Title: Protein content of wild-type Streptomyces albus J1074 mycelia from liquid culture [1-434 of 1737]

Wild-type Streptomyces albus J1074, a filamentous soil bacterium that grows by extending and branching its hyphae, was grown as mycelium in liquid culture. The mycelium was harvested, lysed in urea buffer and digested with trypsin, and the proteins were measured by label-free data-independent mass spectrometry. The result is a survey of the proteins in whole vegetative hyphae.

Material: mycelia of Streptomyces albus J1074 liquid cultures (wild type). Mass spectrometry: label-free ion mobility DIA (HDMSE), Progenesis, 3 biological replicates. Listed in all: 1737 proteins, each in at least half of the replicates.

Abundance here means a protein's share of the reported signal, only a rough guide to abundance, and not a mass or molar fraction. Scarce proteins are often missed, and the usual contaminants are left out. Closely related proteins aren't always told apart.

rank,gene or accession,description,abundance (%)
1,WP_003950644.1,ABC transporter substrate-binding protein,3.8
2,WP_003948573.1,co-chaperone GroES,3.5
3,groL,,3.1
4,WP_003951569.1,sugar ABC transporter substrate-binding protein,1.6
5,atpD,,1.5
6,WP_003950470.1,NAD-glutamate dehydrogenase,1.5
7,paaN,,1.2
8,dnaK,,1.2
9,rpsE,,1
10,WP_003948354.1,ATP-grasp domain-containing protein,0.9
11,tuf,,0.84
12,WP_008411999.1,hypothetical protein,0.78
13,WP_003950896.1,hypothetical protein,0.66
14,hup1,DNA-binding protein HU 1,0.66
15,sucB,,0.65
16,hppD,,0.64
17,WP_003950819.1,,0.6
18,rpsA,,0.59
19,rpsP,,0.58
20,rplA,,0.58
21,WP_003948309.1,phosphoenolpyruvate carboxykinase (GTP),0.57
22,WP_003947848.1,TerD family protein,0.56
23,WP_003948656.1,DNA-directed RNA polymerase subunit beta',0.54
24,WP_003948167.1,acetyl-CoA carboxylase biotin carboxylase subunit,0.53
25,WP_003951171.1,aldehyde dehydrogenase family protein,0.5
26,acnA,,0.48
27,WP_003951140.1,ribosome recycling factor,0.47
28,WP_003950993.1,ABC transporter substrate-binding protein,0.47
29,WP_015507513.1,PAS domain-containing protein,0.41
30,bldC,,0.4
31,fusA,,0.39
32,rpsC,,0.39
33,WP_003949323.1,alpha-ketoacid dehydrogenase subunit beta,0.38
34,gabT,,0.38
35,rpoB,,0.38
36,WP_003948616.1,DNA-directed RNA polymerase subunit alpha,0.37
37,sucC,,0.36
38,WP_003950563.1,MoaD/ThiS family protein,0.36
39,pruA,,0.35
40,WP_003970367.1,integration host factor,0.34
41,rplI,,0.34
42,gap,,0.34
43,mmsA,,0.34
44,WP_008403696.1,2OG-Fe(II) oxygenase,0.31
45,WP_003947667.1,hypothetical protein,0.31
46,WP_003947954.1,glycine--tRNA ligase,0.31
47,pgk,,0.31
48,WP_003949660.1,STAS domain-containing protein,0.31
49,infB,,0.3
50,WP_003951570.1,sugar ABC transporter ATP-binding protein,0.3
51,WP_003946717.1,TIGR02452 family protein,0.3
52,WP_003948888.1,ATP-dependent Clp protease ATP-binding subunit,0.3
53,WP_003948169.1,acyl-CoA dehydrogenase,0.29
54,gcvP,,0.29
55,rpsG,,0.29
56,rplE,,0.28
57,WP_003949539.1,amino acid dehydrogenase,0.28
58,rplF,,0.28
59,cobN,,0.28
60,WP_003948731.1,NADH-quinone oxidoreductase subunit G,0.28
61,WP_003949393.1,inositol-3-phosphate synthase,0.28
62,purD,,0.28
63,WP_003948049.1,trigger factor,0.27
64,WP_003949310.1,alpha-ketoacid dehydrogenase subunit beta,0.27
65,rplB,,0.27
66,WP_003951206.1,polyribonucleotide nucleotidyltransferase,0.27
67,arc,,0.26
68,rpsI,,0.26
69,WP_015507894.1,valine--tRNA ligase,0.26
70,ssb,,0.25
71,WP_015507560.1,2-oxo acid dehydrogenase subunit E2,0.25
72,secA,,0.25
73,pdhA,,0.25
74,WP_015508183.1,acyl-CoA dehydrogenase,0.24
75,WP_037629850.1,acyl-CoA oxidase,0.24
76,WP_003947924.1,pyruvate_ phosphate dikinase,0.24
77,WP_003947868.1,acyl carrier protein,0.23
78,WP_003950882.1,F0F1 ATP synthase subunit gamma,0.23
79,rplD,,0.23
80,aceE,,0.23
81,WP_015508048.1,branched-chain amino acid ABC transporter substrate-binding protein,0.22
82,WP_003948217.1,ATP-grasp domain-containing protein,0.22
83,WP_003948813.1,sporulation protein,0.22
84,WP_003946848.1,DUF885 domain-containing protein,0.22
85,WP_003952236.1,hypothetical protein,0.22
86,acs,,0.22
87,rplV,Large ribosomal subunit protein uL22,0.21
88,argS,,0.21
89,WP_003948048.1,ATP-dependent Clp protease proteolytic subunit,0.21
90,rplC,,0.21
91,WP_003951066.1,acyl-CoA carboxylase subunit beta,0.2
92,WP_003950986.1,serine hydroxymethyltransferase,0.2
93,WP_003948438.1,succinate dehydrogenase flavoprotein subunit,0.2
94,WP_003951391.1,hypothetical protein,0.2
95,WP_015507555.1,2-oxo acid dehydrogenase subunit E2,0.2
96,ngcE,,0.19
97,WP_003948780.1,cold-shock protein,0.19
98,WP_003952196.1,enoyl-CoA hydratase/isomerase family protein,0.19
99,rplO,,0.19
100,rpmA,,0.19
101,WP_003950904.1,cellulose-binding protein,0.19
102,WP_003951259.1,glutamate ABC transporter substrate-binding protein,0.19
103,ettA,,0.19
104,WP_003949044.1,sulfurtransferase,0.19
105,WP_008413895.1,aspartate kinase,0.19
106,rpsM,,0.18
107,WP_003947137.1,NADP-dependent isocitrate dehydrogenase,0.18
108,WP_003950884.1,F0F1 ATP synthase subunit epsilon,0.18
109,mgrA,,0.18
110,WP_015508322.1,SDR family NAD(P)-dependent oxidoreductase,0.18
111,WP_003946930.1,NTP transferase domain-containing protein,0.18
112,ald,,0.18
113,WP_015507518.1,YcnI family protein,0.17
114,rpsB,,0.17
115,WP_003951701.1,AMP-binding protein,0.17
116,WP_003950863.1,threonine synthase,0.17
117,WP_003949553.1,TerD family protein,0.17
118,WP_003949469.1,SEC-C domain-containing protein,0.17
119,WP_003951160.1,ABC transporter ATP-binding protein,0.16
120,pyk,,0.16
121,nusG,,0.16
122,WP_008415868.1,CpaF family protein,0.16
123,WP_003949537.1,phosphoribosylformylglycinamidine cyclo-ligase,0.16
124,WP_003950669.1,ferredoxin family protein,0.16
125,WP_018471168.1,cytochrome P450,0.16
126,WP_003947812.1,class I SAM-dependent methyltransferase,0.16
127,aspS,,0.16
128,hemE,,0.15
129,WP_003948068.1,aspartate-semialdehyde dehydrogenase,0.15
130,WP_003948565.1,GuaB3 family IMP dehydrogenase-related protein,0.15
131,nuoI,,0.15
132,WP_003949371.1,DNA polymerase III subunit beta,0.15
133,sucD,,0.15
134,WP_003952040.1,acyl-ACP desaturase,0.15
135,pheS,,0.15
136,WP_003948168.1,hydroxymethylglutaryl-CoA lyase,0.15
137,WP_003948256.1,peroxiredoxin,0.15
138,WP_003948346.1,enoyl-CoA hydratase,0.15
139,carB,,0.15
140,WP_003948145.1,citrate synthase,0.15
141,WP_003946970.1,FxsA family protein,0.14
142,sdhB,,0.14
143,WP_010636544.1,methionine adenosyltransferase,0.14
144,WP_003950124.1,bifunctional FO biosynthesis protein CofGH,0.14
145,WP_008415540.1,ABC transporter substrate-binding protein,0.14
146,WP_003950692.1,Mrp/NBP35 family ATP-binding protein,0.14
147,ftsZ,,0.14
148,WP_003950765.1,ribonucleoside-diphosphate reductase subunit alpha,0.14
149,WP_015507934.1,ATP-dependent DNA ligase,0.14
150,WP_003947358.1,SPFH/Band 7/PHB domain protein,0.14
151,WP_003948166.1,acetyl-CoA carboxylase subunit beta,0.14
152,WP_003951963.1,sugar phosphate isomerase/epimerase,0.14
153,WP_003951184.1,proline--tRNA ligase,0.14
154,purL,,0.14
155,WP_003947869.1,beta-ketoacyl-acyl-carrier-protein synthase family protein,0.14
156,WP_003947987.1,S41 family peptidase,0.14
157,murG,,0.14
158,guaA,,0.14
159,WP_003948635.1,50S ribosomal protein L29,0.14
160,dapD,,0.14
161,WP_003949465.1,aminopeptidase P family protein,0.13
162,lpdA,,0.13
163,WP_003951535.1,cytochrome P450,0.13
164,WP_003951937.1,OsmC family peroxiredoxin,0.13
165,gyrA,,0.13
166,WP_003951079.1,glutamate--tRNA ligase,0.13
167,gatA,,0.13
168,WP_003947474.1,TerD family protein,0.13
169,moeZ,,0.13
170,pfkB,,0.13
171,WP_003948694.1,2-oxoacid:acceptor oxidoreductase subunit alpha,0.13
172,secY,,0.13
173,WP_003948195.1,helix-turn-helix domain-containing protein,0.13
174,WP_003951302.1,hypothetical protein,0.13
175,WP_003948422.1,SDR family oxidoreductase,0.13
176,WP_003949294.1,butyryl-CoA dehydrogenase,0.12
177,WP_003950198.1,thiolase family protein,0.12
178,ilvC,,0.12
179,guaB,,0.12
180,WP_008415690.1,UPF0182 family protein,0.12
181,purQ,,0.12
182,leuD,,0.12
183,WP_003950647.1,ABC transporter ATP-binding protein,0.12
184,WP_003952257.1,hypothetical protein,0.12
185,rplW,,0.12
186,typA,,0.12
187,tal,,0.12
188,metE,,0.12
189,rlmB,,0.12
190,WP_003947784.1,NAD(P)H-dependent oxidoreductase,0.12
191,WP_003950881.1,F0F1 ATP synthase subunit alpha,0.12
192,fabG,,0.11
193,glmU,,0.11
194,WP_003952264.1,electron transfer flavoprotein subunit alpha/FixB family protein,0.11
195,WP_015508050.1,FdhF/YdeP family oxidoreductase,0.11
196,WP_003949934.1,TerD family protein,0.11
197,WP_003949398.1,peptidoglycan bridge formation glycyltransferase FemA/FemB family protein,0.11
198,WP_003947707.1,precorrin-8X methylmutase,0.11
199,rplR,,0.11
200,WP_003949760.1,NAD(P)-binding protein,0.11
201,meaB,,0.11
202,deoC,,0.11
203,grpE,,0.11
204,WP_003952069.1,RNA-binding transcriptional accessory protein,0.11
205,WP_003950709.1,DUF3107 domain-containing protein,0.11
206,WP_003947049.1,histidine--tRNA ligase,0.11
207,WP_003947454.1,glucose-6-phosphate dehydrogenase,0.11
208,WP_003947150.1,phenylalanine--tRNA ligase subunit beta,0.11
209,lysA,,0.11
210,WP_003950322.1,ABC transporter ATP-binding protein,0.11
211,WP_003948948.1,inorganic diphosphatase,0.11
212,WP_003950996.1,ABC transporter ATP-binding protein,0.11
213,WP_003948665.1,pyridoxal phosphate-dependent aminotransferase,0.11
214,hemL,,0.11
215,WP_003949349.1,peptidylprolyl isomerase,0.11
216,WP_003949842.1,ATP-grasp domain-containing protein,0.11
217,WP_003948571.1,SDR family oxidoreductase,0.11
218,hflB,,0.1
219,WP_003947706.1,precorrin-2 C(20)-methyltransferase,0.1
220,WP_003948398.1,BMP family ABC transporter substrate-binding protein,0.1
221,WP_015506974.1,inositol monophosphatase,0.1
222,gnd,,0.1
223,WP_003947750.1,NAD+ synthase,0.1
224,WP_003948779.1,menaquinone biosynthesis protein,0.1
225,WP_003948988.1,phosphoglyceromutase,0.1
226,aroC,,0.1
227,WP_003948164.1,acyl-CoA dehydrogenase,0.1
228,WP_050777416.1,S9 family peptidase,0.1
229,WP_003951037.1,proline dehydrogenase,0.1
230,WP_044474758.1,aldo/keto reductase,0.1
231,rsfS,,0.099
232,yajC,,0.099
233,polA,,0.098
234,WP_003950599.1,HAD family hydrolase,0.097
235,WP_003950749.1,catalase,0.097
236,WP_003948393.1,thymidine phosphorylase,0.097
237,WP_031177354.1,hypothetical protein,0.097
238,WP_003950239.1,alpha/beta fold hydrolase,0.095
239,glpX,,0.095
240,nuoE,,0.095
241,dapC,,0.095
242,WP_008407955.1,hypothetical protein,0.095
243,ychF,,0.094
244,serC,,0.094
245,WP_015506989.1,vitamin B12-dependent ribonucleotide reductase,0.093
246,WP_003950401.1,UDP-glucose/GDP-mannose dehydrogenase family protein,0.093
247,WP_003948424.1,ATP-grasp domain-containing protein,0.093
248,rplN,,0.093
249,WP_015507662.1,non-ribosomal peptide synthetase,0.093
250,WP_003948214.1,histidine phosphatase family protein,0.092
251,rpsF,,0.092
252,WP_003951150.1,aspartate aminotransferase family protein,0.091
253,WP_003946515.1,monooxygenase,0.091
254,dxs,,0.091
255,rplQ,,0.09
256,WP_003950506.1,NAD-dependent malic enzyme,0.09
257,WP_008409915.1,mycoredoxin,0.089
258,WP_003951891.1,phosphatidylserine decarboxylase,0.088
259,rplK,,0.087
260,trxB,,0.087
261,WP_003947543.1,TIGR03085 family protein,0.087
262,WP_003951331.1,FAD-binding protein,0.086
263,coxB,,0.086
264,WP_003949129.1,DUF47 domain-containing protein,0.085
265,WP_003949178.1,orotate phosphoribosyltransferase,0.085
266,WP_003947158.1,hypothetical protein,0.085
267,WP_003948335.1,cystathionine gamma-synthase,0.085
268,WP_010637815.1,histidine triad nucleotide-binding protein,0.085
269,WP_008409424.1,gamma-aminobutyraldehyde dehydrogenase,0.085
270,WP_050777441.1,phosphoenolpyruvate carboxylase,0.085
271,proC,,0.085
272,fbaA,,0.084
273,WP_003948777.1,WXG100 family type VII secretion target,0.084
274,WP_003947322.1,ribosome biogenesis GTPase Der,0.084
275,WP_003950444.1,adenosylhomocysteinase,0.084
276,WP_003951176.1,GNAT family N-acetyltransferase,0.083
277,trpS,,0.083
278,WP_003947510.1,response regulator,0.083
279,WP_015507784.1,non-ribosomal peptide synthetase,0.083
280,WP_003952322.1,HPr family phosphocarrier protein,0.083
281,WP_003948041.1,nucleoside-diphosphate kinase,0.082
282,WP_003948189.1,IucA/IucC family siderophore biosynthesis protein,0.081
283,WP_018471169.1,sensor histidine kinase,0.081
284,WP_003947691.1,DUF4191 domain-containing protein,0.08
285,afsQ1,,0.08
286,WP_015507496.1,maleylpyruvate isomerase family mycothiol-dependent enzyme,0.08
287,WP_003950710.1,TetR/AcrR family transcriptional regulator,0.08
288,WP_003950892.1,3-hydroxyacyl-CoA dehydrogenase family protein,0.08
289,WP_003948512.1,cobalamin B12-binding domain-containing protein,0.079
290,paaC,,0.078
291,WP_003949637.1,Crp/Fnr family transcriptional regulator,0.078
292,WP_003950034.1,MarR family transcriptional regulator,0.078
293,glnA,,0.077
294,WP_003948255.1,alkyl hydroperoxide reductase,0.077
295,WP_003946837.1,adenylosuccinate lyase,0.077
296,WP_003951342.1,DUF3710 domain-containing protein,0.077
297,WP_003948322.1,tetratricopeptide repeat protein,0.077
298,WP_003951633.1,nitrite/sulfite reductase,0.076
299,WP_015506899.1,ABC transporter permease,0.076
300,WP_003952058.1,FAD-binding oxidoreductase,0.075
301,WP_008411083.1,MarR family transcriptional regulator,0.075
302,WP_003951520.1,LLM class F420-dependent oxidoreductase,0.075
303,WP_086022176.1,signal recognition particle protein,0.075
304,WP_003947520.1,cold-shock protein,0.074
305,WP_003949162.1,adenylosuccinate synthase,0.074
306,WP_015507001.1,HAMP domain-containing protein,0.074
307,WP_015508071.1,putative cobaltochelatase,0.073
308,WP_003949184.1,pyridoxal phosphate-dependent aminotransferase,0.073
309,WP_003951173.1,1-deoxy-D-xylulose-5-phosphate reductoisomerase,0.073
310,WP_026048484.1,flotillin family protein,0.073
311,WP_008408729.1,stress protein,0.073
312,WP_003947665.1,PspA/IM30 family protein,0.073
313,WP_015506866.1,SDR family NAD(P)-dependent oxidoreductase,0.073
314,cobT,,0.073
315,WP_015507791.1,ABC transporter ATP-binding protein,0.072
316,WP_003952195.1,acyl-CoA dehydrogenase,0.072
317,WP_003950556.1,nicotinate phosphoribosyltransferase,0.072
318,cobM,,0.072
319,WP_003946785.1,MBL fold metallo-hydrolase,0.072
320,WP_015508325.1,type I polyketide synthase,0.071
321,fabI,,0.071
322,WP_086014570.1,dicarboxylate/amino acid:cation symporter,0.071
323,WP_003952238.1,uracil-DNA glycosylase,0.07
324,WP_015507494.1,FG-GAP repeat domain-containing protein,0.07
325,trxA,,0.07
326,WP_015507116.1,pyridoxal-phosphate dependent enzyme,0.07
327,WP_003948537.1,response regulator transcription factor,0.069
328,WP_003947602.1,helix-turn-helix domain-containing protein,0.069
329,WP_003947574.1,DivIVA domain-containing protein,0.069
330,WP_003949526.1,phosphoribosylaminoimidazolesuccinocarboxamide synthase,0.068
331,WP_003947102.1,GNAT family N-acetyltransferase,0.068
332,WP_003947572.1,isoleucine--tRNA ligase,0.068
333,WP_003949266.1,methionine--tRNA ligase,0.068
334,opcA,,0.068
335,WP_003950037.1,aldo/keto reductase,0.068
336,WP_003951139.1,UMP kinase,0.067
337,WP_003948645.1,hypothetical protein,0.067
338,WP_003948008.1,leucine--tRNA ligase,0.066
339,WP_003951074.1,roadblock/LC7 domain-containing protein,0.066
340,WP_003947689.1,lipoyl synthase,0.066
341,WP_003950839.1,alanine-phosphoribitol ligase,0.066
342,WP_003947338.1,glycoside hydrolase family 15 protein,0.066
343,WP_003949378.1,single-stranded DNA-binding protein,0.066
344,WP_015506712.1,enoyl-CoA hydratase,0.066
345,WP_008406470.1,DUF349 domain-containing protein,0.065
346,raiA,,0.065
347,WP_003947484.1,SAM-dependent methyltransferase,0.065
348,rpsR,,0.065
349,WP_003952078.1,phosphocholine cytidylyltransferase family protein,0.065
350,WP_015507701.1,NADH-quinone oxidoreductase subunit D,0.065
351,WP_003949043.1,DUF1416 domain-containing protein,0.065
352,WP_015506979.1,insulinase family protein,0.065
353,pepN,,0.064
354,WP_031178891.1,phosphopyruvate hydratase,0.064
355,WP_003947626.1,long-chain fatty acid--CoA ligase,0.064
356,WP_003947646.1,Rieske 2Fe-2S domain-containing protein,0.064
357,WP_003951588.1,chlorite dismutase family protein,0.064
358,WP_003950880.1,F0F1 ATP synthase subunit delta,0.063
359,topA,,0.063
360,WP_003952270.1,dipeptidase,0.063
361,WP_003950994.1,ABC transporter permease,0.063
362,uvrB,,0.063
363,recA,,0.062
364,WP_015507076.1,ABC transporter ATP-binding protein,0.062
365,WP_003951212.1,FAD-dependent thymidylate synthase,0.062
366,nusA,,0.062
367,hemB,,0.061
368,WP_003949872.1,hypothetical protein,0.061
369,WP_003950928.1,methylmalonyl-CoA mutase,0.06
370,WP_003948895.1,type III pantothenate kinase,0.06
371,WP_003947037.1,3-dehydroquinate synthase,0.059
372,ugpC,,0.059
373,WP_003948349.1,acyl-CoA carboxylase subunit beta,0.059
374,WP_008414652.1,tyrosine-protein phosphatase,0.059
375,WP_003950818.1,tetratricopeptide repeat protein,0.059
376,WP_003949840.1,pyridoxal phosphate-dependent aminotransferase,0.059
377,WP_003950004.1,roadblock/LC7 domain-containing protein,0.058
378,WP_015506673.1,hypothetical protein,0.058
379,WP_003951075.1,sensor histidine kinase,0.058
380,WP_003948568.1,response regulator transcription factor,0.058
381,WP_015507217.1,hypothetical protein,0.058
382,WP_003947673.1,leucyl aminopeptidase,0.057
383,WP_003949315.1,bacterial proteasome activator family protein,0.057
384,WP_003947417.1,LPXTG cell wall anchor domain-containing protein,0.057
385,rimO,,0.057
386,WP_003948067.1,S8 family serine peptidase,0.057
387,WP_003951631.1,phosphoadenylyl-sulfate reductase,0.057
388,WP_015506679.1,phosphoenolpyruvate--protein phosphotransferase,0.056
389,paaF,,0.056
390,WP_003948018.1,M48 family metallopeptidase,0.056
391,WP_003948488.1,oxidoreductase,0.056
392,WP_015508060.1,transport-associated protein,0.056
393,WP_003950005.1,DUF742 domain-containing protein,0.055
394,WP_003950142.1,D-alanyl-D-alanine carboxypeptidase,0.055
395,WP_044474755.1,glycosyltransferase,0.055
396,fahA,,0.055
397,WP_003949192.1,YbjN domain-containing protein,0.055
398,WP_003950021.1,cold-shock protein,0.055
399,WP_003951303.1,type IIA DNA topoisomerase subunit B,0.055
400,WP_015507663.1,non-ribosomal peptide synthase,0.054
401,clpX,,0.054
402,rocD,,0.054
403,WP_003951872.1,NAD(P)/FAD-dependent oxidoreductase,0.054
404,WP_015507014.1,site-2 protease family protein,0.054
405,WP_003950455.1,response regulator transcription factor,0.054
406,pdxS,,0.054
407,WP_086014575.1,long-chain fatty acid--CoA ligase,0.053
408,WP_003950997.1,ATP-binding cassette domain-containing protein,0.053
409,WP_015507337.1,cytochrome P450,0.053
410,WP_003947385.1,cation acetate symporter,0.053
411,WP_008415881.1,membrane protein,0.053
412,aph(3''),,0.053
413,WP_003949728.1,peptidylprolyl isomerase,0.053
414,rsmG,,0.052
415,WP_003947980.1,adenosine deaminase,0.052
416,WP_015507389.1,STAS domain-containing protein,0.052
417,WP_003949855.1,cold-shock protein,0.052
418,clpB,,0.052
419,argG,,0.052
420,WP_015507898.1,Rne/Rng family ribonuclease,0.051
421,rsmA,,0.051
422,rplJ,,0.051
423,WP_003950564.1,cysteine synthase,0.051
424,WP_003950334.1,UTRA domain-containing protein,0.051
425,WP_008414870.1,NADPH:quinone oxidoreductase family protein,0.051
426,WP_003951907.1,SRPBCC family protein,0.051
427,WP_003951300.1,RNA polymerase sigma factor,0.051
428,WP_015507290.1,penicillin acylase family protein,0.051
429,dnaE,,0.051
430,WP_003947235.1,M20/M25/M40 family metallo-hydrolase,0.05
431,WP_003947563.1,thioredoxin domain-containing protein,0.05
432,WP_008415768.1,hypothetical protein,0.05
433,xth,,0.05
434,WP_003948670.1,MaoC family dehydratase,0.05

The chaperonins GroES and GroEL, the ATP synthase beta subunit, DnaK, elongation factor Tu and many ribosomal proteins rank near the top, as expected for growing bacterial cells. Several ABC transporter substrate-binding proteins are also among the most abundant, in line with the many uptake systems that soil streptomycetes use to scavenge nutrients. The nucleoid protein HU and the developmental regulator BldC are also detected high in the list.